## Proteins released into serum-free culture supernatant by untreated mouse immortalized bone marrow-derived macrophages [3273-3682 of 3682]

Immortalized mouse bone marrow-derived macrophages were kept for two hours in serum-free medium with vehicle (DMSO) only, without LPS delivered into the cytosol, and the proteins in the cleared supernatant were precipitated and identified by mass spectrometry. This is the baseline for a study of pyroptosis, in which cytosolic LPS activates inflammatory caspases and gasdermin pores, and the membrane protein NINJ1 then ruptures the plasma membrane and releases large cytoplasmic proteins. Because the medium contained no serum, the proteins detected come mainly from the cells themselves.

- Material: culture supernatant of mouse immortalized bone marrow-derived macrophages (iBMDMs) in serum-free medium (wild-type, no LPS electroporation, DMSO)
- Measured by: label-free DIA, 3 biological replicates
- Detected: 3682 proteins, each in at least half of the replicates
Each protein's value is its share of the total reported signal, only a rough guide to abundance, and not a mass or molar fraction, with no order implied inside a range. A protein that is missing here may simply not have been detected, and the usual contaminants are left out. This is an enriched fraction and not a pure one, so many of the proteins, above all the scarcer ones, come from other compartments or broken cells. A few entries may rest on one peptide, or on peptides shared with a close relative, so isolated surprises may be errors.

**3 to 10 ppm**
1700009N14Rik; 6030458C11Rik; A0AAG1GKJ7 (HSR domain-containing protein); Abt1: annotated in: nucleus and nucleolus; Acadsb: annotated in: mitochondrion; Acot9: annotated in: mitochondrion; Actr6: annotated in: cytoplasm and cytoskeleton; Aebp2: annotated in: nucleus; Afg3l1: annotated in: mitochondrion; Aftph: annotated in: cytoplasm and perinuclear region; Alkbh5: annotated in: nucleus; Ap3m1: annotated in: Golgi and cytoplasmic vesicle membrane; Ap3s1: annotated in: Golgi and cytoplasmic vesicle membrane; Arid1b: annotated in: nucleus; Ark2n; Asb6: annotated in: cytoplasm; Atp5mg: annotated in: mitochondrion; Atp6v0a1: annotated in: cytoplasmic vesicle and clathrin-coated vesicle membrane; Atxn7l3b: annotated in: cytoplasm; Bag4: annotated in: cytoplasm; Bckdha: annotated in: mitochondrion; Blnk: annotated in: cytoplasm and cell membrane; Bloc1s5; Borcs5: annotated in: lysosome.
Bri3bp: annotated in: mitochondrion; Camkk2: annotated in: nucleus and cytoplasm; Capn7: annotated in: nucleus; Casp9; Ccdc9; Cd276: annotated in: membrane; Cdc23; Cdc40: annotated in: nucleus; Cdca3: annotated in: cytoplasm and cytosol; Cdk18; Cdkn2d: annotated in: nucleus and cytoplasm; Cenpv: annotated in: chromosome and centromere; Cetn3: annotated in: cytoplasm and cytoskeleton; Cfap20: annotated in: nucleus and cytoplasm; Chac2: annotated in: cytoplasm and cytosol; Chd1: annotated in: nucleus and cytoplasm; Cherp: annotated in: cytoplasm and perinuclear region; Chmp5: annotated in: cytoplasm and cytosol; Cisd3: annotated in: mitochondrion; Cks2; Clec4e: annotated in: cell membrane and cell projection; Clpx: annotated in: mitochondrion; Cmc2: annotated in: mitochondrion; Cnot11: annotated in: cytoplasm and nucleus.
Coa6: annotated in: mitochondrion; Cog1: annotated in: Golgi; Cog5: annotated in: cytoplasm and cytosol; Coprs: annotated in: nucleus; Custos: annotated in: nucleus; D030056L22Rik; Dars2: annotated in: mitochondrion; Dcaf13: annotated in: nucleus and nucleolus; Ddx49: annotated in: nucleus and nucleolus; Ddx51: annotated in: nucleus and nucleolus; Dgkz; Dhrs11: annotated in: secreted; Dnah7b; Dnajb1: annotated in: cytoplasm and nucleus; Dnajc10: annotated in: endoplasmic reticulum; Dnlz: annotated in: mitochondrion; Dpcd; Dtnbp1: annotated in: cytoplasm and cytoplasmic vesicle membrane; Dusp12: annotated in: nucleus and cytoplasm; Dync1li2: annotated in: cytoplasm and cytoskeleton; Eef2kmt: annotated in: cytoplasm; Entpd7: annotated in: cytoplasmic vesicle membrane; Epn2: annotated in: cytoplasm; Erbin: annotated in: cell junction and hemidesmosome.
Ess2: annotated in: nucleus; Exoc5: annotated in: cytoplasm and midbody; Exosc3: annotated in: cytoplasm and nucleus; F9: annotated in: secreted; Fam114a2; Fkbp11: annotated in: membrane; Fmc1: annotated in: mitochondrion; Fyttd1: annotated in: nucleus and nucleoplasm; Gga3: annotated in: Golgi and endosome membrane; Ggact; Ggps1: annotated in: cytoplasm and perinuclear region; Gid8: annotated in: cytoplasm and nucleus; Gnl1; Golph3l: annotated in: Golgi; Gon4l: annotated in: nucleus; Gpatch4; Grcc10: annotated in: cytoplasm; Grpel2: annotated in: mitochondrion; Gtf2e2: annotated in: nucleus; Gtf2h2: annotated in: nucleus; H2ac21: annotated in: nucleus and chromosome; Haus6; Haus8: annotated in: cytoplasm and cytoskeleton; Havcr2: annotated in: membrane and cell junction.
Hdac6: annotated in: cytoplasm and cytoskeleton; Heatr5b: annotated in: cytoplasm and perinuclear region; Hemk2: annotated in: nucleus; Hspa4l: annotated in: cytoplasm and nucleus; Iba57: annotated in: mitochondrion; Idua: annotated in: lysosome; Il4r: annotated in: cell membrane and secreted; Ints11: annotated in: nucleus and cytoplasm; Irgq: annotated in: lysosome and cytoplasmic vesicle; Kif2c: annotated in: cytoplasm and cytoskeleton; Lmnb2: annotated in: nucleus; Lrp6: annotated in: cell membrane and endoplasmic reticulum; Lrrc20; Lss: annotated in: endoplasmic reticulum; Maea: annotated in: cytoplasm and nucleus; Map4k1; Mavs: annotated in: mitochondrion and peroxisome; Mcrip2: annotated in: cytoplasm and stress granule; Med20: annotated in: nucleus; Med8: annotated in: nucleus; Mier1: annotated in: nucleus; Mipep: annotated in: mitochondrion; Mndal: annotated in: nucleus; Morc2a: annotated in: nucleus and cytoplasm.
Morf4l1: annotated in: nucleus; Mrpl14: annotated in: mitochondrion; Mrpl44: annotated in: mitochondrion; Mrpl45: annotated in: mitochondrion; Mrps10: annotated in: mitochondrion; Mrps18a: annotated in: mitochondrion; Mrps2: annotated in: mitochondrion; Msantd2; Mycbp: annotated in: cytoplasm and nucleus; Nabp2: annotated in: nucleus; Nanp; Ncoa5: annotated in: nucleus; Ndufa10: annotated in: mitochondrion; Ndufa7: annotated in: mitochondrion; Ndufs2: annotated in: mitochondrion; Ndufs7: annotated in: mitochondrion; Ndufs8: annotated in: mitochondrion; Nfkbib: annotated in: cytoplasm and nucleus; Nip7: annotated in: nucleus and nucleolus; Nup160: annotated in: nucleus and nuclear pore complex; Nup85: annotated in: nucleus and nuclear pore complex; Oard1: annotated in: nucleus and nucleoplasm; Ogfod1: annotated in: cytoplasm and nucleus; Pag1: annotated in: cell membrane.
Pc: annotated in: mitochondrion; Pcca: annotated in: mitochondrion; Pdcl: annotated in: cell projection and cilium; Pdhx: annotated in: mitochondrion; Pdss2: annotated in: mitochondrion; Pelo: annotated in: cytoplasm; Phf10: annotated in: nucleus; Phospho2; Plcl2: annotated in: cytoplasm; Plscr1: annotated in: cell membrane and nucleus; Pnn: annotated in: nucleus and cell junction; Pogz: annotated in: nucleus and chromosome; Ppil2: annotated in: nucleus; Ppip5k2: annotated in: cytoplasm and cytosol; Ppp2r5e: annotated in: cytoplasm; Prag1: annotated in: cytoplasm and nucleus; Prex1: annotated in: cytoplasm and cytosol; Prkag1; Prp4k: annotated in: nucleus and chromosome; Psd4: annotated in: cell membrane and cell projection; Psmb8: annotated in: cytoplasm and nucleus; Ptcd3: annotated in: mitochondrion; Pten: annotated in: cytoplasm and nucleus; Q9CRW3 (UPF0538 protein C2orf76 homolog).
Rab31: annotated in: early endosome and Golgi; Rab5a: annotated in: cell membrane and early endosome membrane; Rala: annotated in: cell membrane and cleavage furrow; Rbm15: annotated in: nucleus and nucleoplasm; Rbm34: annotated in: nucleus and nucleolus; Reep6: annotated in: endoplasmic reticulum and cytoplasmic vesicle; Rfc3: annotated in: nucleus; Rfc5: annotated in: nucleus; Rgs3: annotated in: cytoplasm and cell membrane; Rmdn1: annotated in: cytoplasm and cytoskeleton; Rnf113a1; Rnf115: annotated in: cytoplasm and cytoplasmic vesicle; Rock1: annotated in: cytoplasm and cytoskeleton; Romo1: annotated in: mitochondrion; Rp2: annotated in: cell membrane and cell projection; Rpf1: annotated in: nucleus and nucleolus; Rpp25l: annotated in: nucleus; Rps19bp1: annotated in: nucleus and nucleolus; Rsf1; Rtn3: annotated in: endoplasmic reticulum and Golgi; Sap130: annotated in: nucleus; Sap30: annotated in: nucleus; Sbno1: annotated in: nucleus; Scaf8: annotated in: nucleus.
Scamp4: annotated in: membrane; Scd1/Scd2/Scd3: annotated in: endoplasmic reticulum and microsome membrane; Sdhaf2: annotated in: mitochondrion; Sec16a: annotated in: endoplasmic reticulum and Golgi; Sema6b: annotated in: cell membrane; Serhl: annotated in: cytoplasm and perinuclear region; Setd1a: annotated in: nucleus and chromosome; Setd6: annotated in: nucleus; Sgf29: annotated in: nucleus; Sh2b2: annotated in: cytoplasm and cell membrane; Sh3glb2: annotated in: cytoplasm; Shq1: annotated in: cytoplasm and cytosol; Sik3: annotated in: cytoplasm; Slc37a2: annotated in: endoplasmic reticulum; Smg8; Smyd2: annotated in: cytoplasm and cytosol; Snx17: annotated in: cytoplasm and early endosome; Snx4: annotated in: early endosome and early endosome membrane; Spg21: annotated in: cytoplasm; Spi1: annotated in: nucleus; Spns1: annotated in: lysosome; Spryd4; Spryd7; Stard4.
Stard7: annotated in: mitochondrion; Stn1: annotated in: nucleus and chromosome; Syce2: annotated in: nucleus and chromosome; Tab2: annotated in: membrane and endosome membrane; Taco1: annotated in: mitochondrion; Tango6: annotated in: membrane; Tars2: annotated in: mitochondrion; Tbl1xr1: annotated in: nucleus; Timm17a: annotated in: mitochondrion; Timm8b: annotated in: mitochondrion; Timm9: annotated in: mitochondrion; Tk1: annotated in: cytoplasm; Tm9sf3: annotated in: membrane; Tma16: annotated in: nucleus; Trappc1: annotated in: Golgi and endoplasmic reticulum; Trub1: annotated in: nucleus and cytoplasm; Tsen2: annotated in: nucleus and nucleolus; Tsen34: annotated in: nucleus and nucleolus; Tsen54: annotated in: nucleus and nucleolus; Twsg1: annotated in: secreted; Uros: annotated in: cytoplasm and cytosol; Utp20: annotated in: nucleus and nucleolus; Uxs1: annotated in: Golgi; Washc5: annotated in: cytoplasm and cytosol.
Wdfy1: annotated in: early endosome; Wdfy3: annotated in: nucleus and cytoplasm; Wdr37: annotated in: cytoplasm and nucleus; Wdr75: annotated in: nucleus and nucleolus; Wdr76; Wnk2/Wnk3: annotated in: cytoplasm and cell membrane; Xrcc4: annotated in: nucleus and chromosome; Ythdc2: annotated in: cytoplasm and perinuclear region; Zfr: annotated in: nucleus and cytoplasm; Zfyve19: annotated in: cytoplasm and cytoskeleton; Zmpste24: annotated in: endoplasmic reticulum and nucleus; Znf143: annotated in: nucleus; Znf638: annotated in: nucleus; Zzef1.

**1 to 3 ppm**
Abcc1: annotated in: cell membrane and basolateral cell membrane; Aldh4a1: annotated in: mitochondrion; Anapc16: annotated in: cytoplasm and nucleus; Anapc4: annotated in: nucleus; Ankmy2: annotated in: cell projection and cilium; Arfip2: annotated in: Golgi; Atf7ip: annotated in: nucleus; Bach1: annotated in: nucleus; Bcl7c; Card9: annotated in: cytoplasm; Cbll1: annotated in: nucleus and nucleoplasm; Ccnt1: annotated in: nucleus; Cdca2: annotated in: nucleus; Ceacam1: annotated in: cell membrane and lateral cell membrane; Cenpe: annotated in: cytoplasm and cytoskeleton; Cnot10: annotated in: cytoplasm and nucleus; Ctu1: annotated in: cytoplasm; Cwf19l2.
Dcaf1: annotated in: cytoplasm and nucleus; Dcp1a: annotated in: cytoplasm and p-body; Ddx27: annotated in: nucleus and nucleolus; Dennd4b: annotated in: Golgi; E2f4: annotated in: nucleus; Eml3: annotated in: cytoplasm and cytoskeleton; Enpp7/Enpp4: annotated in: cell membrane; Eny2: annotated in: nucleus and nucleoplasm; Exoc1: annotated in: midbody and midbody ring; Exoc3: annotated in: cytoplasm and perinuclear region; Ezh2: annotated in: nucleus and chromosome; Fem1b: annotated in: cytoplasm and nucleus; Gatb: annotated in: mitochondrion; Gnl2: annotated in: nucleus and nucleolus; Golph3: annotated in: Golgi and mitochondrion; Gria1/Gria2/Gria4/…: annotated in: cell membrane and endoplasmic reticulum; Hars2: annotated in: mitochondrion; Haus5: annotated in: cytoplasm and cytoskeleton.
Hccs: annotated in: mitochondrion and membrane; Imp3: annotated in: nucleus and nucleolus; Ints3: annotated in: nucleus and cytoplasm; Iqgap3; Itsn1: annotated in: endomembrane system and synapse; Junb: annotated in: nucleus; Kin: annotated in: nucleus and cytoplasm; Ldah: annotated in: lipid droplet and endoplasmic reticulum; Lig3: annotated in: nucleus; Malt1: annotated in: cytoplasm and perinuclear region; Maoa: annotated in: mitochondrion; Map3k7: annotated in: cytoplasm and cell membrane; Mcrip1: annotated in: nucleus and cytoplasm; Met: annotated in: membrane; Mib1: annotated in: cytoplasm and cytoskeleton; Mrpl16: annotated in: mitochondrion; Mrpl47: annotated in: mitochondrion; Mrps17: annotated in: mitochondrion.
Mrps28: annotated in: mitochondrion; Mrps35: annotated in: mitochondrion; Mtmr6: annotated in: cytoplasm and endoplasmic reticulum; Mycbp2; Myof: annotated in: cell membrane and nucleus; Nars2: annotated in: mitochondrion; Nbeal2: annotated in: endoplasmic reticulum; Nde1: annotated in: cytoplasm and cytoskeleton; Ndufa13: annotated in: mitochondrion and nucleus; Ndufaf3: annotated in: nucleus and mitochondrion; Nedd1: annotated in: cytoplasm and cytoskeleton; Nme6; Nqo1: annotated in: cytoplasm and cytosol; Nrf1; Nsa2: annotated in: nucleus and nucleolus; Osbpl9: annotated in: late endosome membrane and Golgi; Otud5: annotated in: nucleus; Oxsm: annotated in: mitochondrion.
Pacc1: annotated in: cell membrane; Pank2: annotated in: cytoplasm and cytosol; Parp10: annotated in: cytoplasm and nucleus; Phf6: annotated in: nucleus and nucleolus; Pkn1: annotated in: cytoplasm and nucleus; Plekhh2: annotated in: cytoplasm and cytoskeleton; Plxna1: annotated in: cell membrane; Polr1e: annotated in: nucleus and nucleolus; Prkab1; Prrc2b; Pstpip2: annotated in: cytoplasm and membrane; Rabgef1: annotated in: cytoplasm and early endosome; Rasa3; Rbm33: annotated in: nucleus and cytoplasm; Rnf220: annotated in: cytoplasm and nucleus; Rprd2; S100a13: annotated in: cytoplasm and secreted; S100a14: annotated in: cytoplasm.
S2bpcox16; Scly: annotated in: cytoplasm and cytosol; Scoc: annotated in: Golgi and cytoplasm; Scrn3; Scyl2: annotated in: cytoplasmic vesicle and clathrin-coated vesicle; Sec62: annotated in: endoplasmic reticulum; Sh3bp1: annotated in: cell projection and cell junction; Slc39a4: annotated in: cell membrane and recycling endosome membrane; Slc4a2: annotated in: apical cell membrane and basolateral cell membrane; Sp3: annotated in: nucleus and pml body; Stam: annotated in: cytoplasm and early endosome membrane; Surf6: annotated in: nucleus and nucleoplasm; Tbc1d5: annotated in: endosome membrane and cytoplasmic vesicle; Ticam2: annotated in: cytoplasm and Golgi; Tmx1: annotated in: endoplasmic reticulum and mitochondrion; Toe1: annotated in: nucleus and nucleolus; Trappc12: annotated in: endoplasmic reticulum and nucleus; Txn2: annotated in: mitochondrion.
Ube2f; Vhl: annotated in: cytoplasm and cell membrane; Vps51: annotated in: Golgi and recycling endosome; Wdr91: annotated in: early endosome membrane and late endosome membrane; Xrcc6: annotated in: nucleus and chromosome; Ydjc; Ythdc1: annotated in: nucleus; Zc3h8: annotated in: nucleus; Zfand3; Zfp36: annotated in: nucleus and cytoplasm; Znf277: annotated in: nucleus and cytoplasm; Znhit3: annotated in: cytoplasm and nucleus.

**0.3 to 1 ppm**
Agap3: annotated in: cytoplasm; Akap13: annotated in: cytoplasm and cytosol; Akr1c13; Ano6: annotated in: cell membrane; Brap: annotated in: cytoplasm; Cdc42ep4: annotated in: endomembrane system and cytoplasm; Cog7: annotated in: Golgi; Crbn: annotated in: cytoplasm and nucleus; Elf1: annotated in: nucleus; Exoc7: annotated in: cytoplasm and cytosol; Fas: annotated in: cell membrane and membrane raft; Fiz1: annotated in: cytoplasm and nucleus; Gtf3c1: annotated in: nucleus; Haus3: annotated in: cytoplasm and cytoskeleton; Higd1a: annotated in: mitochondrion.
Ipo13: annotated in: cytoplasm and nucleus; Kif4: annotated in: nucleus and chromosome; Kifc1: annotated in: nucleus and cytoplasm; Krr1: annotated in: nucleus and nucleolus; Myo18a: annotated in: Golgi and cytoplasm; Or5b122; Pcdhac2; Pik3c3: annotated in: midbody and late endosome; Pop4: annotated in: nucleus and nucleolus; Qsox1: annotated in: Golgi and secreted; Rbm47: annotated in: nucleus and cytoplasm; Setdb1: annotated in: nucleus and chromosome; Sphk2: annotated in: lysosome and cytoplasm; Suds3: annotated in: nucleus; Taf8: annotated in: nucleus and cytoplasm.
Trappc6a: annotated in: Golgi and endoplasmic reticulum; Vps37c: annotated in: late endosome membrane; Vps50: annotated in: recycling endosome and membrane; Yju2: annotated in: nucleus; Zdhhc13: annotated in: Golgi and cytoplasmic vesicle membrane; Znf346: annotated in: nucleus and nucleolus.